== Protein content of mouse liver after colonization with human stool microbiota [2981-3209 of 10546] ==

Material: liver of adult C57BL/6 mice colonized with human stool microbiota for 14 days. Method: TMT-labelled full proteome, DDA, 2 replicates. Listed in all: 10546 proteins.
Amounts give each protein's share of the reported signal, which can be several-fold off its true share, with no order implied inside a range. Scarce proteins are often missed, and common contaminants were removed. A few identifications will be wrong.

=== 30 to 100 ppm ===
Gene name,Protein name
Acad12,"Acyl-Coenzyme A dehydrogenase family, member 12"
Acot8,Acyl-coenzyme A thioesterase 8
Actr10,Actin-related protein 10
Adcy9,Adenylate cyclase type 9
Ahsa2,Activator of 90 kDa heat shock protein ATPase homolog 2
Aifm2,Ferroptosis suppressor protein 1
Akt1,RAC-alpha serine/threonine-protein kinase
Aldh1l2,Mitochondrial 10-formyltetrahydrofolate dehydrogenase
Alkbh8,tRNA (carboxymethyluridine(34)-5-O)-methyltransferase ALKBH8
Amer2,APC membrane recruitment protein 2
Amfr,E3 ubiquitin-protein ligase AMFR
Ankle2,Ankyrin repeat and LEM domain-containing protein 2
Anxa1,Annexin A1
Apom,Apolipoprotein M
Appl2,DCC-interacting protein 13-beta
Arf5,ADP-ribosylation factor 5
Arf6,ADP-ribosylation factor 6
Arhgap42,Rho GTPase-activating protein 42
Arhgef28,Rho guanine nucleotide exchange factor 28
Aspa,Aspartoacylase
Atpaf1,ATP synthase mitochondrial F1 complex assembly factor 1
Bgn,Biglycan
Bola1,BolA-like protein 1
Bzw2,eIF5-mimic protein 1
C2,Complement C2
Ca8,Carbonic anhydrase-related protein
Cab39l,Calcium-binding protein 39-like
Cadps2,Calcium-dependent secretion activator 2
Casp6,Caspase-6
Ccdc6,Coiled-coil domain-containing protein 6
Ccdc90b,"Coiled-coil domain-containing protein 90B, mitochondrial"
Chmp1b1,Charged multivesicular body protein 1B1
Chtop,Chromatin target of PRMT1 protein
Clic1,Chloride intracellular channel protein 1
Col18a1,Collagen alpha-1(XVIII) chain
Coq5,"2-methoxy-6-polyprenyl-1,4-benzoquinol methylase, mitochondrial"
Coro2b,Coronin-2B
Cpeb4,Cytoplasmic polyadenylation element-binding protein 4
Ctcf,Transcriptional repressor CTCF
Ctnnd2,Catenin delta-2
Cttnbp2,Cortactin-binding protein 2
Cyp7a1,Cytochrome P450 7A1
D430041D05Rik,RIKEN cDNA D430041D05 gene
Ddx41,Probable ATP-dependent RNA helicase DDX41
Dhrs7b,Dehydrogenase/reductase SDR family member 7B
Dido1,Death-inducer obliterator 1
Dnajb12,DnaJ homolog subfamily B member 12
Dnajc16,DnaJ homolog subfamily C member 16
Dop1b,Protein DOP1B
Dpep1,Dipeptidase 1
Dtd1,D-aminoacyl-tRNA deacylase 1
Ears2,"Nondiscriminating glutamyl-tRNA synthetase EARS2, mitochondrial"
Efr3b,Protein EFR3 homolog B
Eif2b1,Translation initiation factor eIF2B subunit alpha
Eif2b2,Translation initiation factor eIF2B subunit beta
Eif2b5,Translation initiation factor eIF2B subunit epsilon
Elp2,Elongator complex protein 2
Epb42,Protein 4.2
Faf1,FAS-associated factor 1
Fam120c,Constitutive coactivator of PPAR-gamma-like protein 2
Fam162a,Protein FAM162A
Fmnl1,Formin-like protein 1
Fmnl2,Formin-like protein 2
Fnbp1,Formin-binding protein 1
Fus,RNA-binding protein FUS
Gatad2a,Transcriptional repressor p66 alpha
Gatad2b,Transcriptional repressor p66-beta
Gga1,ADP-ribosylation factor-binding protein GGA1
Gipc1,PDZ domain-containing protein GIPC1
Gnas,Guanine nucleotide-binding protein G(s) subunit alpha isoforms XLas
Gns,N-acetylglucosamine-6-sulfatase
Gpat4,Glycerol-3-phosphate acyltransferase 4
Grin1,"Glutamate receptor ionotropic, NMDA 1"
Grin2b,"Glutamate receptor ionotropic, NMDA 2B"
Grm3,Metabotropic glutamate receptor 3
Grm5,Metabotropic glutamate receptor 5
Gstm4,Glutathione S-transferase Mu 4
Gtpbp1,GTP-binding protein 1
Gucy1b1,Guanylate cyclase soluble subunit beta-1
Guk1,Guanylate kinase
Hars2,"Histidine--tRNA ligase, mitochondrial"
Heatr3,HEAT repeat-containing protein 3
Hnrnpdl,Heterogeneous nuclear ribonucleoprotein D-like
Hook1,Protein Hook homolog 1
Iba57,"Iron-sulfur cluster assembly factor IBA57, mitochondrial"
Icam1,Intercellular adhesion molecule 1
Ilkap,Integrin-linked kinase-associated serine/threonine phosphatase 2C
Ints1,Integrator complex subunit 1
Irf6,Interferon regulatory factor 6
Isyna1,Inositol-3-phosphate synthase 1
Itfg2,KICSTOR complex protein ITFG2
Itga5,Integrin alpha-5
Kank2,KN motif and ankyrin repeat domain-containing protein 2
Kctd12,BTB/POZ domain-containing protein KCTD12
Kif3b,Kinesin-like protein KIF3B
L3hypdh,Trans-L-3-hydroxyproline dehydratase
Lama3,Laminin subunit alpha-3
Limch1,LIM and calponin homology domains-containing protein 1
Lmf1,Lipase maturation factor 1
Lmf2,Lipase maturation factor 2
Lnpep,Leucyl-cystinyl aminopeptidase
Lyar,Cell growth-regulating nucleolar protein
Lzic,Protein LZIC
Macrod1,ADP-ribose glycohydrolase MACROD1
Magi3,"Membrane-associated guanylate kinase, WW and PDZ domain-containing protein 3"
Magoh,Protein mago nashi homolog
Mapkapk2,MAP kinase-activated protein kinase 2
Mbl1,Mannose-binding protein A
Mbnl2,Muscleblind-like protein 2
Mdn1,Midasin
Mfn1,Mitofusin-1
Mien1,Migration and invasion enhancer 1
Mocs3,Adenylyltransferase and sulfurtransferase MOCS3
Mrpl17,Large ribosomal subunit protein bL17m
Mrpl43,Large ribosomal subunit protein mL43
Mrpl46,Large ribosomal subunit protein mL46
Mrpl53,Large ribosomal subunit protein mL53
Mrps27,Small ribosomal subunit protein mS27
Mrps33,Small ribosomal subunit protein mS33
Mrps6,Small ribosomal subunit protein bS6m
Mtmr2,"Phosphatidylinositol-3,5-bisphosphate 3-phosphatase MTMR2"
Mtr,Methionine synthase
Myg1,MYG1 exonuclease
Myo9a,Unconventional myosin-IXa
Naa16,"N-alpha-acetyltransferase 16, NatA auxiliary subunit"
Nap1l4,Nucleosome assembly protein 1-like 4
Nckipsd,NCK-interacting protein with SH3 domain
Ncor2,Nuclear receptor corepressor 2
Nt5c3a,Cytosolic 5'-nucleotidase 3A
Numb,Protein numb homolog
Nup107,Nuclear pore complex protein Nup107
Nup54,Nuclear pore complex protein Nup54
Otud4,OTU domain-containing protein 4
Pals1,Protein PALS1
Parp4,Protein mono-ADP-ribosyltransferase PARP4
Pcm1,Pericentriolar material 1 protein
Pde4c,"3',5'-cyclic-AMP phosphodiesterase 4C"
Pdk1,"[Pyruvate dehydrogenase (acetyl-transferring)] kinase isozyme 1, mitochondrial"
Pdp2,"[Pyruvate dehydrogenase [acetyl-transferring]]-phosphatase 2, mitochondrial"
Pes1,Pescadillo homolog
Pfdn6,Prefoldin subunit 6
Phf3,PHD finger protein 3
Pid1,"PTB-containing, cubilin and LRP1-interacting protein"
Pip4k2b,Phosphatidylinositol 5-phosphate 4-kinase type-2 beta
Pkn2,Serine/threonine-protein kinase N2
Pkp4,Plakophilin-4
Plcl1,Inactive phospholipase C-like protein 1
Pnlip,Pancreatic triacylglycerol lipase
Ppfia1,Ppfia1 protein
Ppp1r12c,Protein phosphatase 1 regulatory subunit 12C
Ppp4r3a,Serine/threonine-protein phosphatase 4 regulatory subunit 3A
Prepl,Prolyl endopeptidase-like
Proc,Vitamin K-dependent protein C
Prox1,Prospero homeobox protein 1
Prpf3,U4/U6 small nuclear ribonucleoprotein Prp3
Prpf39,Pre-mRNA-processing factor 39
Q5EBG8,Uncharacterized protein C1orf50 homolog
Q91Z58,Uncharacterized protein C6orf132 homolog
Q9CRC3,UPF0235 protein C15orf40 homolog
Rab5b,Ras-related protein Rab-5B
Rad21,Double-strand-break repair protein rad21 homolog
Rbm12,RNA-binding protein 12
Rbm4,RNA-binding protein 4
Rbpms,RNA-binding protein with multiple splicing
Rcn1,Reticulocalbin-1
Rpap3,RNA polymerase II-associated protein 3
Rptor,Regulatory-associated protein of mTOR
Rrm1,Ribonucleoside-diphosphate reductase large subunit
Rrp12,RRP12-like protein
Sars2,"Serine--tRNA ligase, mitochondrial"
Sat2,Thialysine N-epsilon-acetyltransferase
Serpina6,Corticosteroid-binding globulin
Sfxn3,Sideroflexin-3
Sh3gl1,Endophilin-A2
Sh3glb1,Endophilin-B1
Sin3a,Paired amphipathic helix protein Sin3a
Slc20a2,Sodium-dependent phosphate transporter 2
Slc25a24,Mitochondrial adenyl nucleotide antiporter SLC25A24
Slc25a42,Mitochondrial coenzyme A transporter SLC25A42
Smap1,Stromal membrane-associated protein 1
Snrpg,Small nuclear ribonucleoprotein G
Snx12,Sorting nexin-12
Snx4,Sorting nexin-4
Srsf11,Serine and arginine-rich-splicing factor 11
Stab1,Stabilin-1
Stambp,STAM-binding protein
Stxbp5l,Syntaxin-binding protein 5-like
Sumo2,Small ubiquitin-related modifier 2
Tanc2,Protein TANC2
Tbc1d8b,TBC1 domain family member 8B
Tbce,Tubulin-specific chaperone E
Tcf25,Ribosome quality control complex subunit TCF25
Tcirg1,V-type proton ATPase subunit a
Tecpr1,Tectonin beta-propeller repeat-containing protein 1
Tfrc,Transferrin receptor protein 1
Thumpd1,THUMP domain-containing protein 1
Timm21,Mitochondrial import inner membrane translocase subunit Tim21
Timmdc1,"Complex I assembly factor TIMMDC1, mitochondrial"
Tm7sf2,Delta(14)-sterol reductase TM7SF2
Tor1aip2,Torsin-1A-interacting protein 2
Trim3,Tripartite motif-containing protein 3
Trip4,Activating signal cointegrator 1
Tsc2,Tuberin
Ttc1,Tetratricopeptide repeat protein 1
Ttc7b,Tetratricopeptide repeat protein 7B
Tubgcp3,Gamma-tubulin complex component 3
U2af1,Splicing factor U2AF 35 kDa subunit
Ube2k,Ubiquitin-conjugating enzyme E2 K
Ube2l6,Ubiquitin/ISG15-conjugating enzyme E2 L6
Ublcp1,Ubiquitin-like domain-containing CTD phosphatase 1
Ubr5,E3 ubiquitin-protein ligase UBR5
Ubxn7,UBX domain-containing protein 7
Uck1,Uridine-cytidine kinase 1
Ufc1,Ubiquitin-fold modifier-conjugating enzyme 1
Usp16,Ubiquitin carboxyl-terminal hydrolase 16
Usp25,Ubiquitin carboxyl-terminal hydrolase 25
Usp39,Ubiquitin carboxyl-terminal hydrolase 39
Vgf,Neurosecretory protein VGF
Vps28,Vacuolar protein sorting-associated protein 28 homolog
Vps45,Vacuolar protein sorting-associated protein 45
Wapl,Wings apart-like protein homolog
Wasl,Actin nucleation-promoting factor WASL
Wdr37,WD repeat-containing protein 37
Wdr48,WD repeat-containing protein 48
Wwp1,NEDD4-like E3 ubiquitin-protein ligase WWP1
Ythdf2,YTH domain-containing family protein 2
Zc3h18,Zinc finger CCCH domain-containing protein 18
Znf207,BUB3-interacting and GLEBS motif-containing protein ZNF207
Zpr1,Zinc finger protein ZPR1